**RPL16A Large ribosomal subunit protein uL13 in Candida albicans**

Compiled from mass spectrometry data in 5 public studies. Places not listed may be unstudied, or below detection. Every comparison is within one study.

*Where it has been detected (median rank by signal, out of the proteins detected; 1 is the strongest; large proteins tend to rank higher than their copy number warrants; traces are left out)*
cultured cells: rank 160 of 3600 (3 studies, 69 to 190)
bone marrow-derived macrophages (Mus musculus with Candida albicans): rank 300 of 9300 (1 study)

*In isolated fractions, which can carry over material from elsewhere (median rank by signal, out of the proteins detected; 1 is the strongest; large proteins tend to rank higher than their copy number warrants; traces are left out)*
cultured cells, mitochondria: rank 520 of 2000 (1 study)

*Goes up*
60 min copper stress vs before copper, wild type — Candida albicans cells — 1.5-fold (n=2)

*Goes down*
Lee medium vs YNB minimal medium — Candida albicans SC5314 cells — 2-fold (n=4)